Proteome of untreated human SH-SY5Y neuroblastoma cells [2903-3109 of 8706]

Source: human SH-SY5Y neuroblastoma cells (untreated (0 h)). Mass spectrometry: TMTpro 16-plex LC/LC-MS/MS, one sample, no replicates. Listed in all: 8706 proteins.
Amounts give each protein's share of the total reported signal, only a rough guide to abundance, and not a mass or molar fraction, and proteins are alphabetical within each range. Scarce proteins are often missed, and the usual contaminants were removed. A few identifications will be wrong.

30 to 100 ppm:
PC1/MRPS28 fusion protein (A5Y5A3)
Short/branched chain specific acyl-CoA dehydrogenase, mitochondrial (ACADSB)
Acyl-coenzyme A thioesterase 9, mitochondrial (ACOT9)
Lysosomal acid phosphatase (ACP2)
AF4/FMR2 family member 4 (AFF4)
Glycogen debranching enzyme (AGL)
Protein argonaute-2 (AGO2)
Neuroblast differentiation-associated protein AHNAK (AHNAK)
A-kinase anchor protein 13 (AKAP13)
Anaphase-promoting complex subunit 7 (ANAPC7)
Ankyrin repeat domain-containing protein 17 (ANKRD17)
Annexin A2 (ANXA2)
Amyloid-beta precursor protein (APP)
PRA1 family protein 3 (ARL6IP5)
Activating signal cointegrator 1 complex subunit 3 (ASCC3)
Atlastin-3 (ATL3)
Serine-protein kinase ATM (ATM)
ATP synthase F(0) complex subunit e, mitochondrial (ATP5ME)
DNA-directed RNA polymerase (B4DZE5)
Kinesin-like protein (B7Z6Q6)
BEN domain-containing protein 3 (BEND3)
BH3-interacting domain death agonist (BID)
Bromodomain-containing protein 3 (BRD3)
C1orf122_38273505_256aa
UPF0461 protein C5orf24 (C5orf24)
Calcium/calmodulin-dependent protein kinase type II subunit gamma (CAMK2G)
Calcium/calmodulin-dependent protein kinase type IV (CAMK4)
F-actin-capping protein subunit alpha-2 (CAPZA2)
Centriolar coiled-coil protein of 110 kDa (CCP110)
Phosphatidate cytidylyltransferase 2 (CDS2)
Secretogranin-1 (CHGB)
Muscarinic acetylcholine receptor M3 (CHRM3)
Inhibitor of nuclear factor kappa-B kinase subunit alpha (CHUK)
COP9 signalosome complex subunit 5 (COPS5)
COP9 signalosome complex subunit 7a (COPS7A)
Carbamoyl-phosphate synthase [ammonia], mitochondrial (CPS1)
Quinone oxidoreductase-like protein 1 (CRYZL1)
Casein kinase II subunit beta (CSNK2B)
CTTNBP2 N-terminal-like protein (CTTNBP2NL)
Spliceosome-associated protein CWC27 homolog (CWC27)
CYFIP-related Rac1 interactor B (CYRIB)
DCN1-like protein 1 (DCUN1D1)
Probable ATP-dependent RNA helicase DDX10 (DDX10)
ATP-dependent RNA helicase DDX51 (DDX51)
D-glutamate cyclase, mitochondrial (DGLUCY)
Dehydrogenase/reductase SDR family member 7 (DHRS7)
ATP-dependent RNA helicase DHX29 (DHX29)
DIS3-like exonuclease 2 (DIS3L2)
RING-type E3 ubiquitin transferase (DKFZp434N1710)
DnaJ homolog subfamily C member 10 (DNAJC10)
DNA (cytosine-5)-methyltransferase 3A (DNMT3A)
Dedicator of cytokinesis protein 1 (DOCK1)
Diphthine methyl ester synthase (DPH5)
Eukaryotic translation elongation factor 1 epsilon-1 (EEF1E1)
Elongation factor-like GTPase 1 (EFL1)
Egl nine homolog 1 (EGLN1)
EH domain-binding protein 1 (EHBP1)
Histone-lysine N-methyltransferase EHMT1 (EHMT1)
Eukaryotic translation initiation factor 1A, Y-chromosomal (EIF1AY)
ELMO domain-containing protein 2 (ELMOD2)
Ribosomal RNA small subunit methyltransferase NEP1 (EMG1)
Alpha-endosulfine (ENSA)
General transcription and DNA repair factor IIH helicase subunit XPD (ERCC2)
General transcription and DNA repair factor IIH helicase/translocase subunit XPB (ERCC3)
Protein FAM107B (FAM107B)
Phenylalanine--tRNA ligase alpha subunit (FARSA)
FK506-binding protein 15 (FKBP15)
Peptidyl-prolyl cis-trans isomerase FKBP3 (FKBP3)
Ketosamine-3-kinase (FN3KRP)
Putative N-acetylated-alpha-linked acidic dipeptidase (FOLH1B)
Fibronectin type III and SPRY domain-containing protein 1 (FSD1)
GA-binding protein subunit beta-1 (GABPB1)
Neuromodulin (GAP43)
Endothelial transcription factor GATA-2 (GATA2)
Glutamate--cysteine ligase catalytic subunit (GCLC)
Ribosome-releasing factor 2, mitochondrial (GFM2)
Glutathione hydrolase 7 (GGT7)
Ganglioside GM2 activator (GM2A)
GMP reductase 1 (GMPR)
Golgin subfamily A member 5 (GOLGA5)
Glycogenin-1 (GYG1)
Very-long-chain (3R)-3-hydroxyacyl-CoA dehydratase 3 (HACD3)
3-hydroxyisobutyryl-CoA hydrolase, mitochondrial (HIBCH)
Adenosine 5'-monophosphoramidase HINT2 (HINT2)
HCLS1-binding protein 3 (HS1BP3)
Interferon-induced protein with tetratricopeptide repeats 5 (IFIT5)
U3 small nucleolar ribonucleoprotein protein IMP3 (IMP3)
Integrator complex subunit 9 (INTS9)
Probable E3 ubiquitin-protein ligase IRF2BPL (IRF2BPL)
Integrin alpha-V (ITGAV)
Kinesin-like protein KIF2C (KIF2C)
Lysine-rich nucleolar protein 1 (KNOP1)
KRR1 small subunit processome component homolog (KRR1)
Laminin subunit gamma-1 (LAMC1)
LIM domain only protein 7 (LMO7)
Lysophosphatidylcholine acyltransferase 2 (LPCAT2)
Lipopolysaccharide-responsive and beige-like anchor protein (LRBA)
Mitotic spindle assembly checkpoint protein MAD2B (MAD2L2)
MAP7 domain-containing protein 1 (MAP7D1)
Membrane-bound acylglycerophosphatidylinositol O-acyltransferase MBOAT7 (MBOAT7)
Mediator of RNA polymerase II transcription subunit 10 (MED10)
Mediator of RNA polymerase II transcription subunit 17 (MED17)
7SK snRNA methylphosphate capping enzyme (MEPCE)
Protein MIS12 homolog (MIS12)
Small ribosomal subunit protein uS15m (MRPS15)
Small ribosomal subunit protein mS25 (MRPS25)
Protein misato homolog 1 (MSTO1)
Translation initiation factor IF-2, mitochondrial (MTIF2)
Myotubularin-related protein 9 (MTMR9)
Unconventional myosin-XIX (MYO19)
Myelin transcription factor 1 (MYT1)
N-alpha-acetyltransferase 10 (NAA10)
NAD kinase 2, mitochondrial (NADK2)
Nuclear distribution protein nudE homolog 1 (NDE1)
NADH dehydrogenase [ubiquinone] iron-sulfur protein 7, mitochondrial (NDUFS7)
Neudesin (NENF)
NF-kappa-B inhibitor epsilon (NFKBIE)
H/ACA ribonucleoprotein complex subunit 2 (NHP2)
Uncharacterized protein NKAPD1 (NKAPD1)
Nucleolar protein 8 (NOL8)
Nucleolar MIF4G domain-containing protein 1 (NOM1)
NAD-capped RNA hydrolase NUDT12 (NUDT12)
FMR1-interacting protein NUFIP2 (NUFIP2)
Nucleoporin NUP188 (NUP188)
Inositol polyphosphate 5-phosphatase OCRL (OCRL)
Optineurin (OPTN)
Origin recognition complex subunit 2 (ORC2)
Oxysterol-binding protein-related protein 1 (OSBPL1A)
Oxysterol-binding protein-related protein 8 (OSBPL8)
Phosphofurin acidic cluster sorting protein 1 (PACS1)
PAX3- and PAX7-binding protein 1 (PAXBP1)
PCI domain-containing protein 2 (PCID2)
Peroxisomal ATPase PEX6 (PEX6)
Profilin-2 (PFN2)
PHD finger protein 20-like protein 1 (PHF20L1)
PHD finger protein 3 (PHF3)
Pleckstrin homology-like domain family B member 1 (PHLDB1)
PIN2/TERF1-interacting telomerase inhibitor 1 (PINX1)
Plexin-A1 (PLXNA1)
Calcium-independent phospholipase A2-gamma (PNPLA8)
DNA-directed RNA polymerase, mitochondrial (POLRMT)
Suppressor of SWI4 1 homolog (PPAN)
Tyrosine-protein kinase receptor (PPFIBP1-ALK)
Peptidyl-prolyl cis-trans isomerase-like 4 (PPIL4)
Protein phosphatase methylesterase 1 (PPME1)
Nuclear inhibitor of protein phosphatase 1 (PPP1R8)
Serine/threonine-protein phosphatase 6 catalytic subunit (PPP6C)
Polyglutamine-binding protein 1 (PQBP1)
Lysosomal Pro-X carboxypeptidase (PRCP)
cAMP-dependent protein kinase catalytic subunit alpha (PRKACA)
cAMP-dependent protein kinase type II-beta regulatory subunit (PRKAR2B)
Prostaglandin E synthase 2 (PTGES2)
Putative peptidyl-tRNA hydrolase PTRHD1 (PTRHD1)
Pyrroline-5-carboxylate reductase 1, mitochondrial (PYCR1)
Glycogen phosphorylase, muscle form (PYGM)
Non-specific serine/threonine protein kinase (Q59FZ4)
Ras-related protein Rab-21 (RAB21)
Rab3 GTPase-activating protein catalytic subunit (RAB3GAP1)
RNA-binding protein 45 (RBM45)
RNA-binding protein 5 (RBM5)
Small ribosomal subunit protein eS27 (RPS27)
Ribosomal RNA-processing protein 7 homolog A (RRP7A)
Ribosomal RNA-processing protein 8 (RRP8)
Serine/Arginine-related protein 53 (RSRC1)
Histone deacetylase complex subunit SAP130 (SAP130)
Protein transport protein Sec23A (SEC23A)
Splicing factor 1 (SF1)
Small acidic protein (SMAP)
Serine/threonine-protein kinase SMG1 (SMG1)
Spermine synthase (SMS)
Small nuclear ribonucleoprotein-associated proteins B and B' (SNRPB)
Nuclear autoantigen Sp-100 (SP100)
Sperm-associated antigen 7 (SPAG7)
STAC_36421874_489aa
Signal transducer and activator of transcription 1-alpha/beta (STAT1)
Signal transducer and activator of transcription 5B (STAT5B)
Succinate--CoA ligase [GDP-forming] subunit beta, mitochondrial (SUCLG2)
SURP and G-patch domain-containing protein 1 (SUGP1)
Sulfite oxidase, mitochondrial (SUOX)
Transcription elongation factor SPT4 (SUPT4H1)
Teneurin-4 (TENM4)
Dimethyladenosine transferase 2, mitochondrial (TFB2M)
TIMELESS-interacting protein (TIPIN)
Serine/threonine-protein kinase tousled-like 1 (TLK1)
Trinucleotide repeat-containing gene 6A protein (TNRC6A)
Trafficking protein particle complex subunit 3 (TRAPPC3)
E3 ubiquitin-protein ligase TRIM41 (TRIM41)
Tripartite motif-containing protein 46 (TRIM46)
Tetratricopeptide repeat protein 27 (TTC27)
Ubiquitin-conjugating enzyme E2 K (UBE2K)
Ubiquitin-conjugating enzyme E2 S (UBE2S)
Ubiquitin-protein ligase E3C (UBE3C)
Putative E3 ubiquitin-protein ligase UBR7 (UBR7)
Ubiquitin carboxyl-terminal hydrolase 10 (USP10)
U3 small nucleolar RNA-associated protein 14 homolog C (UTP14C)
Protein VAC14 homolog (VAC14)
Vacuolar ATPase assembly integral membrane protein VMA21 (VMA21)
Vam6/Vps39-like protein (VPS39)
Vacuolar protein sorting-associated protein 72 homolog (VPS72)
WD repeat and coiled-coil-containing protein (WDCP)
WD repeat and HMG-box DNA-binding protein 1 (WDHD1)
tRNA (guanine-N(7)-)-methyltransferase non-catalytic subunit WDR4 (WDR4)
WD repeat-containing protein 48 (WDR48)
Zinc finger protein 219 (ZNF219)
E3 ubiquitin-protein ligase ZNF598 (ZNF598)
Zinc finger protein 687 (ZNF687)
Zinc finger protein 830 (ZNF830)